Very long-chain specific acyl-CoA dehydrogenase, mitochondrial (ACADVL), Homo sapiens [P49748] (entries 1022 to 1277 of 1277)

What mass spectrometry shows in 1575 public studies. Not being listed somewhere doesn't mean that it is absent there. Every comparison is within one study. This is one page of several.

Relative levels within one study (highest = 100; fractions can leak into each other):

NUGC cells 100, MKN cells 60, HFE cells 47
fractions of trophectoderm stem cells: nanovesicles 100, whole 53, extracellular vesicles 13
CAL-33 cells 100, Jurkat cells 86, SK-N-AS cells 80, HEK293T cells 9
RPE1 cells 100, U2OS cells 81, HCT116 cells 59, HEK293T cells 16
HuH-1 cells 100, SNU-387 cells 61, PLC/PRF/5 cells 45, Hep3B cells 44, down to SNU-182 cells 13
NCI-H1975 cells 100, NCI-H2030 cells 54, A431 cells 52, MCF7 cells 47, down to Jurkat cells 18
AsPC-1 cells 100, SW1990 cells 82, MIA PaCa-2 cells 45, HPAC cells 42, down to PANC-1 cells 17
LNCaP cells 100, A549 cells 30, RKO cells 27, U2OS cells 23, down to HEK293 cells 5
HuH-1 cells 100, SNU-387 cells 60, PLC/PRF/5 cells 45, Hep3B cells 43, down to SNU-182 cells 13
GIN28 cells 100, GIN31 cells 96, GIN8 cells 92, astrocytes 42
pancreatic stellate cells 100, PANC-1 cells 47, PANC-1 and stellate cell co-culture 46
KURAMOCHI cells 100, CaOV3 cells 34, SK-OV-3 cells 26, OVSAHO cells 22, down to ES-2 cells 9
bone marrow reticulocytes 100
gastric tumor tissue 100, gastric tumor stroma 61, gastric tumor tissue immune cells 42
fractions of neural stem cells: whole 100, cytosol 99, nucleus 46
NOMO-1 cells 100, MOLM-16 cells 24, K562 cells 24
MCF10A cells 100, BT-549 cells 48, MDA-MB-231 cells 35
fractions of HEK293T cells: REEP5-positive ER membrane vesicles 100, whole 18, microsomes 17
fractions of MDA-MB-231 cells: motile vesicles 100, blebbisomes 44, large extracellular vesicles 10, small extracellular vesicles 6

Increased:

6 Gy irradiation (48 h) vs untreated, in PBRM1 knockout cells, in human 1BR3-hTERT immortalized fibroblasts: 1.3× (n=2)
22Rv1 prostate cancer cells vs benign RWPE-1 cells, both in MEM, in human 22Rv1 prostate cancer cells vs human RWPE-1 benign prostate epithelial cells: 3.5× (n=3)
actinomycin D + nutlin-3a vs untreated, in human A549 lung carcinoma cells (lysate): 2.1× (n=3)
osteogenic induction for 14 days vs growth medium (day 0), mock control cells, in human ASC/TERT1 adipose-derived mesenchymal stem cells carrying an empty vector: 9.8× (n=3)
osteogenic induction for 14 days vs growth medium (day 0), control shRNA cells, in human ASC/TERT1 adipose-derived mesenchymal stem cells carrying a control shRNA vector: 6.8× (n=3)
ARDS vs healthy control, in sorted CD14++CD16- classical blood monocytes of adults: 2× (n=4)
adipogenic differentiation (14 days) vs undifferentiated, in human bone marrow-derived mesenchymal stromal cells expanded in culture: 3× (n=5)
INCB054329 vs vehicle in DSP-corrected organoids, in human pluripotent stem cell-derived cardiac organoids (DM-matured) with corrected DSP gene: 1.6× (n=4)
48 h after BCR stimulation vs before stimulation, in primary chronic lymphocytic leukemia B cells from peripheral blood of patients, cultured ex vivo: 1.5× (n=6)
96 h after BCR stimulation vs before stimulation, in primary chronic lymphocytic leukemia B cells from peripheral blood of patients, cultured ex vivo: 2.2× (n=6)
cortical organoids (BrainPhys medium) vs undifferentiated iPSCs, in 10-week cortical organoids differentiated from human induced pluripotent stem cells vs human induced pluripotent stem cells (UCLiOO017-A-1 line): 1.8× (n=3)
conversion into adipocyte-like cells vs non-converted fibroblasts, in normal human dermal fibroblasts cultured in vitro: 1.7× (n=6)
30 days of differentiation vs undifferentiated stem cells, in human neocortex-derived neuroepithelial stem cell cultures: 2.4× (n=3)
60 days of differentiation vs undifferentiated stem cells, in human neocortex-derived neuroepithelial stem cell cultures: 3.6× (n=3)
90 days of differentiation vs undifferentiated stem cells, in human neocortex-derived neuroepithelial stem cell cultures: 3.1× (n=3)
120 days of differentiation vs undifferentiated stem cells, in human neocortex-derived neuroepithelial stem cell cultures: 4.3× (n=2)
rosiglitazone vs solvent control, in adipocytes differentiated in culture from stromal vascular fraction cells of human subcutaneous adipose tissue: 8.3× (n=7)
embryoid body differentiation vs undifferentiated stem cells, in embryoid bodies differentiated from human HS980 embryonic stem cells vs human HS980 embryonic stem cells: 1.5× (n=3)
doxycycline-induced EWSR1-FLI1 knockdown vs untreated, in human EW-1 Ewing sarcoma cells with doxycycline-inducible EWSR1-FLI1 shRNA: 1.6× (n=3)
doxycycline-induced EWSR1-FLI1 knockdown vs untreated, in human EW-22 Ewing sarcoma cells with doxycycline-inducible EWSR1-FLI1 shRNA: 1.7× (n=3)
differentiated glioma cells vs glioma stem-like cells, in conditioned medium of patient-derived human glioblastoma cell lines MGG4, MGG6 and MGG8: quantified only in differentiated cells (n=3)
YRDC knockdown vs control knockdown, both in high threonine medium, in human GSC456 glioblastoma stem cells: 1.4× (n=4)
IFNα2a vs untreated, in USP18 knockout, in human HAP1 cells: 1.5× (n=3)
FLAG-UPF3A overexpression vs wild type, in human HEK293 cells: 1.5× (n=4)
COX6B1 knockout vs wild type, in human HEK293 cells: 2.2× (n=3)
ATP5F1B knockout vs wild type, in human HEK293 cells: 3.1× (n=3)
SDHA knockout vs control, in human HEK293 cells: 1.7× (n=3)
hypoxia (1% O2, 1 week) vs normoxia (21% O2), in human HEK293 wild-type cells: 1.9× (n=3)
chronic heat stress 39 °C for 4 days vs 37 °C, Hsp90α knockout, in human HEK293T cells: 1.8× (n=3)
chronic heat stress 39 °C for 4 days vs 37 °C, Hsp90β knockout, in human HEK293T cells: 2.1× (n=3)
DMAC1 knockout vs wild type, in human HEK293T cells: 1.9× (n=3)
NDUFA8 knockout vs wild type, in human HEK293T cells: 1.9× (n=3)
day 20 of HC3X differentiation vs day 0 undifferentiated, in human induced pluripotent stem cells undergoing hepatogenic differentiation: 2.6× (n=4)
elafibranor (5x Cmax, 7 days) vs DMSO vehicle, in 3D spheroids of primary human hepatocytes: 2.3× (n=5)
venetoclax-azacitidine resistant subline vs parental, in human HL-60 acute myeloid leukemia cells: 1.9× (n=4)
ATRA (10 µM, 72 h) vs no ATRA, wild type, in human HL-60 cells: 1.8× (n=2)
narciclasine (24 h) vs DMSO, in human HMC3 microglial cells: 1.5× (n=3)
Torin2 (24 h) vs DMSO, in human HMC3 microglial cells: 1.7× (n=3)
miR-940 overexpression vs control pre-miR transfection, in human HT-1080 fibrosarcoma cells: 1.8× (n=4)
PSTK knockout vs wild type, in human HT-1080 cells: 1.5× (n=5)
PSTK knockout vs wild type, both treated with BSO, in human HT-1080 cells: 1.7× (n=5)
PHD2 and GSTP1 double knockout vs control, in human HT29 colorectal cancer cells: 2.4× (n=3)
day 7 vs day 0 of differentiation, in human imBMEP-A immortalized bone marrow erythroid progenitor cells: 1.9× (n=8)
replicative senescent vs proliferative, in NP-40-insoluble fraction of human IMR90 lung fibroblasts: 2× (n=4)
replicative senescent vs proliferative, both ATP-supplemented, in NP-40-insoluble fraction of human IMR90 lung fibroblasts: 1.8× (n=4)
induced hepatocytes vs iPSCs, both control, in induced hepatocytes differentiated from human iPSCs in culture vs human induced pluripotent stem cells: 6.4× (n=5)
Ngn2-induced neurons (18 days) vs hiPSCs, in human hiPSC-derived Ngn2-induced neurons vs human hiPSCs: 4.2× (n=2)
differentiation time point 10 vs time point 1, in human iPSC-derived NGN2-induced glutamatergic neurons: 2.1× (n=2)
day 2 vs day 0 of neuronal differentiation, in H9 human embryonic stem cells differentiating into induced neurons by NGN2 induction: 1.3× (n=2)
day 4 vs day 0 of neuronal differentiation, in H9 human embryonic stem cells differentiating into induced neurons by NGN2 induction: 2.1× (n=2)
day 6 vs day 0 of neuronal differentiation, in H9 human embryonic stem cells differentiating into induced neurons by NGN2 induction: 2.3× (n=2)
day 8 vs day 0 of neuronal differentiation, in H9 human embryonic stem cells differentiating into induced neurons by NGN2 induction: 2.4× (n=2); this study has 2 more such comparisons
9 days of differentiation vs undifferentiated iPSCs, in human iPSC-derived NGN2-induced glial-free excitatory neurons (igNeurons) differentiated from iPSCs: 1.9× (n=3)
day 40 neurons vs undifferentiated iPSCs, in human iPSC-derived NGN2-induced glial-free excitatory neurons (igNeurons) differentiated from iPSCs: 3.1× (n=3)
day 7 of neuronal induction vs undifferentiated iPSCs, in human iPSC-derived cells carrying doxycycline-inducible NGN2, cultured feeder-free: 3.1× (n=3)
day 14 of neuronal induction vs undifferentiated iPSCs, in human iPSC-derived cells carrying doxycycline-inducible NGN2, cultured feeder-free: 3× (n=3)
aneurysm tissue without thrombus vs control aorta, in infrarenal abdominal aorta tissue from human adults: 1.8× (n=5)
day 60 vs day 5 of maturation, wild type, in human iPSC-derived cardiomyocytes: 4.2× (n=3)
day 17 of differentiation vs day 0, in human induced pluripotent stem cells differentiated into keratinocytes in culture: 3.2× (n=5)
day 3 of neuronal differentiation vs undifferentiated iPSCs, in human KOLF2.1J iPSCs differentiated into neurons in culture: 2.8× (n=5)
day 7 of neuronal differentiation vs undifferentiated iPSCs, in human KOLF2.1J iPSCs differentiated into neurons in culture: 3× (n=5)
day 10 of neuronal differentiation vs undifferentiated iPSCs, in human KOLF2.1J iPSCs differentiated into neurons in culture: 2.3× (n=5)
day 14 of neuronal differentiation vs undifferentiated iPSCs, in human KOLF2.1J iPSCs differentiated into neurons in culture: 2× (n=5); this study has 2 more such comparisons
day 3 vs day 0 of doxycycline-induced NGN3 differentiation, in human NGN3-inducible iPSC-derived neurons (NGN3m line) differentiated in culture: 1.9× (n=3)
day 5 vs day 0 of doxycycline-induced NGN3 differentiation, in human NGN3-inducible iPSC-derived neurons (NGN3m line) differentiated in culture: 3.2× (n=3)
day 5 vs day 3 of doxycycline-induced NGN3 differentiation, in human NGN3-inducible iPSC-derived neurons (NGN3m line) differentiated in culture: 1.7× (n=3)
day 13 of differentiation vs day 0 iPSCs, in human Ff-I01 iPSCs differentiated into hepatocyte-like cells in 2D culture: 2.1× (n=3)
day 17 of differentiation vs day 0 iPSCs, in human Ff-I01 iPSCs differentiated into hepatocyte-like cells in 2D culture: 5.8× (n=2)
day 21 of differentiation vs day 0 iPSCs, in human Ff-I01 iPSCs differentiated into hepatocyte-like cells in 2D culture: 5.6× (n=3)
chronic BRAF-inhibitor resistant vs parental, both DMSO-treated, in human K029A melanoma cells: 2× (n=3)
PMA vs untreated, in SNORD127-inactivated cells, in human K562 cells with SNORD127 gene inactivated: 2.6× (n=3)
PMA vs untreated, in SNORD98-inactivated cells, in human K562 cells with SNORD98 gene inactivated: 2.4× (n=4)
PMA vs untreated, in SNORD91A-inactivated cells, in human K562 cells with SNORD91A gene inactivated: 2.6× (n=4)
imatinib-resistant ImR vs parental K562, both drug-free, in human K562 chronic myeloid leukemia cells and their imatinib-resistant derivative ImR: 1.4× (n=4)
differentiation day 3 (72 h) vs proliferating myoblasts (day -1), in immortalized human KM155C25 skeletal muscle satellite cells: 1.3× (n=3)
differentiation day 4 (96 h) vs proliferating myoblasts (day -1), in immortalized human KM155C25 skeletal muscle satellite cells: 1.4× (n=3)
LNCaP prostate cancer cells vs benign RWPE-1 cells, both in MEM, in human LNCaP prostate cancer cells vs human RWPE-1 benign prostate epithelial cells: 4.9× (n=3)
10 nM R1881 vs ethanol vehicle, in human LNCaP cells grown in charcoal-stripped serum medium: 1.8× (n=3)
day 15 of differentiation vs day 0, wild type, in human LUHMES cells differentiated towards neurons in culture: 4.8× (n=3)
fibrotic uninvolved airways vs non-fibrotic control airways, in airway cells laser-microdissected from human lung tissue sections: 1.9× (n=6)
fibrotic honeycomb airways vs non-fibrotic control airways, in airway cells laser-microdissected from human lung tissue sections: 2× (n=6)
M1 macrophages vs monocytes, in monocyte-derived myeloid cells from healthy human blood donors vs monocytes from healthy human blood donors: 1.8× (n=3)
TGF-β1 (10 days) vs untreated, in human MCF10A cells: 1.3× (n=2)
palbociclib (7 days) vs DMSO, in serum-containing medium, in human MDA-MB-231 breast cancer cells: 1.7× (n=2)
palbociclib (7 days) vs DMSO, serum-free medium for the last 24 h, in human MDA-MB-231 breast cancer cells: 1.6× (n=3)
palbociclib (7 days) vs DMSO, in serum-free culture medium of human MDA-MB-231 breast cancer cells: 1.6× (n=3)
radioresistant vs parental (radiosensitive), in human MDA-MB-231 triple-negative breast cancer cells: 2.4× (n=3)
E14 (1 µM, 18 h) vs DMSO, in human MM.1S multiple myeloma cells: 1.7× (n=4)
neural progenitor cells vs pluripotent stem cells, in neural progenitor cells differentiated from human induced pluripotent stem cells vs human induced pluripotent stem cells: 1.6× (n=6)
DOT1L inhibitor plus EZH2 inhibitor vs DMSO, in human OCI-Ly8 diffuse large B cell lymphoma cells: 2× (n=4)
day 59 duct-like organoids vs day 13 pancreatic progenitors, in pancreatic cells differentiated in vitro from human embryonic stem cell line HUES8: 3.4× (n=3)
500 nM brequinar (7 days) vs DMSO, in human PaTu-8902 pancreatic cancer cells: 1.5× (n=3)
5 uM brequinar (24 h) vs DMSO, in human PaTu-8988T pancreatic cancer cells: 1.4× (n=3)
long-term zinc treatment vs untreated, in human PC-3 prostate cancer cells: 2.1× (n=3)
PC3 prostate cancer cells vs benign RWPE-1 cells, both in MEM, in human PC3 prostate cancer cells vs human RWPE-1 benign prostate epithelial cells: 2.7× (n=3)
day 3 vs day 0 of neuronal induction, 2D culture, in human ReNcell neural stem cells differentiated into neurons: 1.6× (n=2)
day 8 vs day 0 of neuronal induction, 2D culture, in human ReNcell neural stem cells differentiated into neurons: 2.3× (n=2)
day 18 vs day 0 of neuronal induction, 2D culture, in human ReNcell neural stem cells differentiated into neurons: 2.3× (n=2)
day 3 vs day 0 of neuronal induction, 3D culture, in human ReNcell neural stem cells differentiated into neurons: 1.7× (n=2); this study has 2 more such comparisons
10 µM TCBPA vs DMSO (4 days), in in vitro differentiated human SGBS adipocytes: 1.5× (n=4)
rosiglitazone vs DMSO (8 days), in in vitro differentiated human SGBS adipocytes: 1.7× (n=3)
10 µM TCBPA vs DMSO (8 days), in in vitro differentiated human SGBS adipocytes: 1.7× (n=4)
retinoic acid (7 days) vs vehicle, in human SH-SY5Y neuroblastoma cells: 2.4× (n=3)
FT671 vs DMSO, undifferentiated, in human SH-SY5Y neuroblastoma cells: 2× (n=3)
retinoic acid in 10% FBS for 6 days vs undifferentiated, in human SH-SY5Y neuroblastoma cells: 4.2× (n=3)
retinoic acid then retinoic acid plus TPA in 10% FBS for 6 days vs undifferentiated, in human SH-SY5Y neuroblastoma cells: 3.6× (n=3)
retinoic acid in 3% FBS for 6 days vs undifferentiated, in human SH-SY5Y neuroblastoma cells: 2.9× (n=3)
retinoic acid then retinoic acid plus TPA in 3% FBS for 6 days vs undifferentiated, in human SH-SY5Y neuroblastoma cells: 3.3× (n=3)
FB23-2 (8 µM, 24 h) vs DMSO, in patient-derived SU-DIPGXIII diffuse midline glioma cells: 1.5× (n=3)
MZ1-resistant vs parental, in human SUM159 breast cancer cells: 2.4× (n=4)
hypoxia vs normoxia, both at pH 6.4, in human SW1222 colorectal cancer cells: 1.8× (n=3)
acidic pH 6.4 vs pH 7.4, both in hypoxia, in human SW1222 colorectal cancer cells: 1.7× (n=3)
oxaliplatin vs untreated, both with scramble siRNA, in human SW620 colorectal cancer cells: 1.9× (n=3)
oxaliplatin vs untreated, both with OGT knockdown, in human SW620 colorectal cancer cells: 2.1× (n=3)
SW620 vs SW480 cells, in human SW620 colorectal adenocarcinoma cells vs human SW480 colorectal adenocarcinoma cells: 1.5× (n=3)
semantic dementia vs non-demented controls, in laser-microdissected grey matter of temporal cortex from human post-mortem brain: 1.7× (n=22)
MVA infection (12 h) vs mock-infected (12 h), in PMA-differentiated human THP-1 macrophages: 1.3× (n=2)
PMA-differentiated M0 macrophages vs undifferentiated THP-1 monocytes, in PMA-differentiated human THP-1 macrophages vs human THP-1 cells: 2.2× (n=3)
2% DMSO vs N2B27 medium without DMSO, in human naive pluripotent stem cells differentiated in 2D culture toward trophectoderm: 2.2×
temozolomide for 13 days vs untreated, in human U251 glioblastoma cells under continuous temozolomide treatment: 1.5× (n=5)
H2O2 (60 min) vs untreated, in chromatin fraction of human U2OS cells: 2.5× (n=4)
TA shRNA knockdown vs no knockdown, both with doxycycline for 9 days, in human WaGa Merkel cell carcinoma cells: 2.4× (n=3)

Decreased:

riboflavin-deficient vs 1 µM riboflavin medium, 96 h, in human A375 melanoma cells: 2× (n=5)
riboflavin-deficient vs 1 µM riboflavin medium, 144 h, in human A375 melanoma cells: 1.9× (n=5)
adrenocortical tumour vs normal adrenal tissue, in adrenal gland tissue from children: 2× (n=32)
term vs second trimester gestation, in extracellular vesicles isolated from human amniotic fluid: 4× (n=6)
Crohn's disease affected area vs control, in ascending colon biopsies from pediatric patients: 1.5× (n=32)
50 µM morphine (24 h) vs untreated, in extracellular vesicles released by primary human brain microvascular endothelial cells grown in culture: 1.7× (n=3)
triple-negative breast tumor vs matched adjacent non-tumor tissue, in surgically resected breast tissue from patients with triple-negative breast cancer: 1.6× (n=9)
BT-549 triple-negative breast cancer cells vs non-tumorigenic MCF-10A cells, in human BT-549 breast cancer cells vs human MCF-10A breast epithelial cells: 2× (n=9)
colon tumour vs non-tumour mucosa, in extracellular vesicles isolated from the interstitium of human colon tissue: 1.8× (n=10)
colorectal cancer tumor vs adjacent normal tissue, in colon tissue from colorectal cancer patients: 1.6× (n=45)
colorectal cancer vs adenoma, in colorectal carcinoma tissue vs colorectal adenoma tissue: 2× (n=30)
neurons vs neural progenitor cells, in cortical neurons differentiated from human induced pluripotent stem cells vs neural progenitor cells differentiated from human induced pluripotent stem cells: 2.2× (n=6)
Plasmax vs DMEM culture medium, in human CRL-1620 brain cancer cells: 2.8× (n=3)
p62 knockdown vs control shRNA, in cultured human cancer cells carrying mutant p53 R273H: 1.7× (n=2)
p53 and p62 double knockdown vs control shRNA, in cultured human cancer cells carrying mutant p53 R273H: 1.7× (n=2)
STOML2 knockout vs wild type, in mitochondria isolated from cultured human cells: 1.7× (n=3)
FBL knockdown vs scrambled control, 48 h, in cultured human cells: 1.4× (n=3)
FBL knockdown vs scrambled control, 96 h, in cultured human cells: 1.7× (n=3)
active eosinophilic esophagitis vs controls without active disease, in esophageal biopsies from people: 1.7× (n=15)
neoplastic parenchyma vs histologically healthy acinar parenchyma, in microdissected parenchymal regions of pancreas from pancreatic ductal adenocarcinoma patients: 2.1× (n=9)
invasive carcinoma vs FOXJ1-negative epithelium, in laser-microdissected epithelial cells from human fallopian tube lesions and high-grade serous carcinoma: 2× (n=6)
BRG1 knockout after 8 months vs early time point, in human HCT116 colorectal cancer cells: 1.3× (n=2)
Barth syndrome vs non-failing donors, in left ventricular heart tissue of humans: 2× (n=13)
AAV5 triple transfection (72 h) vs mock transfection, in human FreeStyle 293-F (HEK293) suspension cells: 1.7× (n=3)
chronic heat stress 39 °C for 1 day vs 37 °C, wild type, in human HEK293T cells: 2.7× (n=3)
AIFM1 knockout vs wild type, in AIFM1 complex size-exclusion fractions (100-200 kDa) of lysates from human HEK293T cells: quantified only in Wild type (n=4)
HNF4A DNA-binding domain deletion vs wild type, at day 9, in hepatic progenitor cells (day 9 of differentiation) derived from human embryonic stem cells: 2.7× (n=4)
HNF4A DNA-binding domain deletion vs wild type, at day 16, in immature hepatocytes (day 16 of differentiation) derived from human embryonic stem cells: 4.7× (n=4)
serum starvation (0.01% FBS, 1 day) vs complete medium, in proliferative early-passage human IMR90 lung fibroblasts: 1.5× (n=3)
iPSC 201B7 vs parental dermal fibroblasts, in human induced pluripotent stem cells 201B7 vs human dermal fibroblasts HDF1388 in culture: 3.7× (n=3)
passage 0 vs day 17 of differentiation, in human induced pluripotent stem cells differentiated into keratinocytes in culture: 1.8× (n=5)
day 4 of differentiation vs day 0 iPSCs, in human Ff-I01 iPSCs differentiated into hepatocyte-like cells in 2D culture: 1.5× (n=2)
ATP6V1E1 knockdown vs non-targeting control, in lysosomes isolated by Lyso-IP from human K562 CRISPRi cells (total lysosomal extract): 1.3× (n=3)
chromophobe renal cell carcinoma tumour vs adjacent healthy kidney tissue, in adjacent non-tumour kidney tissue from patients with chromophobe renal cell carcinoma: 2.6× (n=10)
day 34 vs day 22 of differentiation, in kidney organoids differentiated from human induced pluripotent stem cells: 2× (n=3)
hepatocellular carcinoma tumor vs adjacent non-tumor tissue, in liver tissue from patients with hepatocellular carcinoma: 2.5× (n=124)
hepatocellular carcinoma tumor vs matched adjacent non-tumor tissue, in liver tissue of hepatocellular carcinoma patients: 2.6× (n=8)
lung adenocarcinoma vs matched adjacent normal lung, in surgically resected lung tissue from lung adenocarcinoma patients: 1.6× (n=22)
doxycycline-induced expanded PABPN1 (Ala16) vs vehicle, in soluble nuclear fraction of human MB135 myoblasts with inducible PABPN1 Ala16: 1.8× (n=3)
doxycycline-induced expanded PABPN1 (Ala16) vs vehicle, in insoluble fraction of human MB135 myoblasts with inducible PABPN1 Ala16: 5.2× (n=3)
Melbourne Medium vs conventional DMEM, both in 2D culture, in human MDA-MB-231 breast cancer cells: 1.6× (n=4)
TR-57 (150 nM, 48 h) vs DMSO vehicle, in human MDA-MB-231 triple-negative breast cancer cells: 2.7× (n=11)
MDA-MB-231 triple-negative breast cancer cells vs non-tumorigenic MCF-10A cells, in human MDA-MB-231 breast cancer cells vs human MCF-10A breast epithelial cells: 2.7× (n=9)
Plasmax vs DMEM culture medium, in human MDA-MB-231BR breast cancer cells: quantified only in DMEM (n=3)
CAF-induced MDSC vs immature dendritic cells, in monocyte-derived myeloid cells from healthy human blood donors: 1.7× (n=3)
pancreatoblastoma vs normal, in formalin-fixed paraffin-embedded pancreas tissue from people: 1.8× (n=9)
pancreatic ductal adenocarcinoma vs normal, in formalin-fixed paraffin-embedded pancreas tissue from people: 1.9× (n=9)
signet ring carcinoma cells vs non-cancerous epithelial cells, in laser-microdissected cells from formalin-fixed prostate tissue of a patient with signet ring cell carcinoma: 2.8× (n=3)
JNJ-64619178 plus indisulam (96 h) vs DMSO, in human PSN1 pancreatic cancer cells: 2.4× (n=8)
HFrEF with right ventricular dysfunction vs non-failing donor hearts, in right ventricular myocardium of human hearts: 1.6× (n=10)
differentiated vs undifferentiated, wild type, in human SH-SY5Y neuroblastoma cells: 1.5× (n=3)
periprosthetic joint infection vs non-infectious arthroplasty failure, in sonicate fluid from arthroplasty components removed at revision surgery from people: 2.1× (n=24)
U266 EVs vs MM.1s EVs, in extracellular vesicles from human U266 multiple myeloma cells vs extracellular vesicles from human MM.1s multiple myeloma cells: 12× (n=3)

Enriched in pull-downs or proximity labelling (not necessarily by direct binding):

biotin-labelled surface pull-down vs no-biotin control, in surface-biotinylated proteins from immortalized human astrocyte cell line: quantified only in Astro biotin (n=3)
x-alk-IAA probe with UV vs DMSO vehicle, in neutravidin pull-downs of clicked probe-labeled proteins from human epithelial cancer cells: 2.7× (n=4)
CD47 delta TM pull-down vs control vector, in anti-HA pull-downs from human glioblastoma cells: 3.7× (n=4)
HA lysosome IP vs FLAG control IP, both DMSO-treated, in lysosome immunoprecipitates (LysoIP, HA-tagged) from patient-derived glioblastoma stem-like cells vs FLAG-tag control immunoprecipitates from patient-derived glioblastoma stem-like cells: 2.5× (n=4)
PARP10 pull-down vs control pull-down, in His-PARP10 pull-downs from human HCT116 cell lysate: 2.2× (n=4)
GFP-METTL9 pull-down vs GFP alone, in GFP-Trap pull-downs from human HEK-293 T-REx Flp-In cells: quantified only in GFP-METTL9 (n=3)
Flag-CDR1 pull-down vs parental cell pull-down, in anti-FLAG pull-downs from human HEK293T cells expressing Flag-CDR1 vs anti-FLAG pull-downs from parental human HEK293T cells: 4.5× (n=3)
AFG3L2-His pull-down vs cells without His-tagged bait, in anti-His pull-downs from human HEK293T Flp-In T-REx cells after DSP cross-linking and digitonin lysis: 6.7× (n=4)
AFG3L2 E408Q-His pull-down vs cells without His-tagged bait, in anti-His pull-downs from human HEK293T Flp-In T-REx cells after DSP cross-linking and digitonin lysis: 6.5× (n=4)
LOX-BioID pull-down vs control pull-down, in streptavidin pull-downs from human MDA-MB-468 cells: 2.3× (n=3)
OB-b3 probe vs parent compound OB-b alone, in streptavidin-type (NeutrAvidin) enrichment of probe-labelled proteins from human SJSA-1 cells: quantified only in probe (n=4)
biotin-labelled surface pull-down vs no-biotin control, in surface-biotinylated proteins from human U-87 MG glioblastoma cells: quantified only in U87 biotin (n=3)

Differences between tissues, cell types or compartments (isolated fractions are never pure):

embryonal carcinoma cells vs foreskin fibroblasts, in Homo sapiens: 2.9× lower (n=3)
late vs early endosomes, infected without amphotericin B, in Homo sapiens A549 cells: 2.1× higher (n=3)
primary adipocytes vs stromal vascular fraction, in Homo sapiens: 1.7× higher (n=7)
blood outgrowth endothelial cells vs umbilical vein endothelial cells, both untreated, in Homo sapiens: 1.6× higher (n=3)
density fraction 4 (endo-lysosomal-enriched EVs) vs fraction 1 (plasma membrane-enriched EVs), in extracellular vesicles isolated by density gradient from postmortem brain tissue of individuals with Alzheimer's disease: 1.6× lower (n=8)
density fraction 7 (mitochondria-enriched EVs) vs fraction 4 (endo-lysosomal-enriched EVs), in extracellular vesicles isolated by density gradient from postmortem brain tissue of individuals with Alzheimer's disease: 2.6× higher (n=8)
density fraction 8 vs fraction 1, in extracellular vesicles isolated by density gradient from postmortem brain tissue of individuals with Alzheimer's disease: 2.1× higher (n=5)
membrane/organelle fraction vs cytosol, resting cells, in Homo sapiens CD4+ T cells: 4.8× higher (n=3)
CD8+ T cells vs B cells, in Homo sapiens: 1.7× higher (n=4)
isolated cerebral vessels vs bulk cortical tissue, in cortical brain tissue of healthy adult humans: 2.4× higher (n=4)
cortical plate vs ventricular zone, in microdissected layers of human developing neocortex: 2.6× lower (n=4, technical repeats)
nucleus vs cytoplasm in mock-infected cells, in Homo sapiens cultured cells: 3.3× higher (n=4)
supermeres vs extracellular vesicle pellet, 2D culture, in conditioned medium of human DiFi colorectal cancer cells: quantified only in EV pellet 2D (n=3)
embryonic stem cells vs foreskin fibroblasts, in Homo sapiens: 29× lower (n=3)
fibroblasts vs embryonic stem cells, in Homo sapiens: 4.4× higher (n=3)
fibroblasts vs iPSCs, in Homo sapiens: 3.3× higher (n=3)
foreskin fibroblasts vs H9 embryonic stem cells, in Homo sapiens: 2.6× higher (n=3)
foreskin fibroblasts vs HS980 embryonic stem cells, in Homo sapiens: 2.5× higher (n=3)
nuclear vs cytoplasmic fraction, mock-infected, in Homo sapiens foreskin fibroblasts: 8.4× lower (n=3)
tumor cell regions vs cancer-associated fibroblast regions, in Homo sapiens: 1.6× higher (n=3)
HBMEC/ciB vs hCMEC/D3 plasma membrane, in Homo sapiens plasma membrane: 2.6× higher (n=3)
nuclear fraction vs cytoplasmic fraction, in Homo sapiens HEK293F cells: 3.5× lower (n=4)
hepatic stellate cells vs hepatocytes, in Homo sapiens: 6.5× lower (n=3)
HT-29 cells vs iPSCs, in Homo sapiens: 2.9× higher (n=3)
Huh-7 Lunet hepatoma cells vs HEK293 cells, in Homo sapiens: 11× higher (n=4)
HUVECs vs iPSCs, in Homo sapiens: 2.6× higher (n=3)
hiPS cells vs HEK293 cells, both carrying inducible KRAB-dCas9, in Homo sapiens: 2.5× higher (n=3)
neurites vs somata, wild-type ZNF804A, in Homo sapiens iPSC-derived cortical neurons: 1.7× lower (n=5)
KURAMOCHI vs OVSAHO cells, in Homo sapiens: 4.4× higher (n=6)
KURAMOCHI vs NIHOVCAR3 cells, in Homo sapiens: 7.4× higher (n=6)
KURAMOCHI vs CAOV3 cells, in Homo sapiens: 2.9× higher (n=6)
liver sinusoidal endothelial cells vs hepatocytes, in Homo sapiens: 24× lower (n=3)
low-density vs normal-density neutrophils, both after surgery, in Homo sapiens: 2.6× higher (n=4)
MCF-7 vs HEK293 cells, in Homo sapiens: 3.2× higher (n=3)
MoVes vs small EVs, in extracellular vesicles from human MDA-MB-231 breast cancer cells: 17× higher (n=3)
monocytes vs CD8+ T cells, in Homo sapiens: 2.5× higher (n=4)
nucleus vs whole cell input, in human neural stem cells: 2.2× lower (n=4)
nucleus vs cytosol, in human neural stem cells: 2.2× lower (n=4)
hSYN1::dTomato+ neurons vs SOX2::EGFP+ progenitors at day 40, in Homo sapiens: 1.6× lower (n=3)
hSYN1::dTomato+ neurons vs SOX2::EGFP+ progenitors at day 60, in Homo sapiens: 1.5× lower (n=3)
hSYN1::dTomato+ neurons vs SOX2::EGFP+ progenitors at day 90, in Homo sapiens: 1.6× lower (n=3)
hSYN1::dTomato+ neurons vs SOX2::EGFP+ progenitors at day 120, in Homo sapiens: 1.3× lower (n=3)
stroma vs tumor epithelium, in Homo sapiens: 1.9× lower (n=15)
RKO cells vs iPSCs, in Homo sapiens: 2.6× higher (n=3)
SCC-25 cells vs HSC-6 cells, in Homo sapiens: 2× lower (n=3)
small extracellular vesicles vs cell lysate, in human SW480 colorectal cancer cells: quantified only in SW480 lysate (n=3)
small membrane-bound remnants vs cell lysate, in human SW480 colorectal cancer cells: 13× lower (n=3)
small membrane-bound remnants vs cell lysate, in human SW620 colorectal cancer cells: 4.5× lower (n=3)
extracellular vesicles vs whole cell lysate, in Homo sapiens trophectoderm stem cells: 3.6× lower (n=6)

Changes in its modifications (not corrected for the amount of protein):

K372 acetylation (P49748): HDAC3 knockout with catalytically inactive HDAC3 vs wild type, in human HAP1 cells: 1.5× lower (n=3)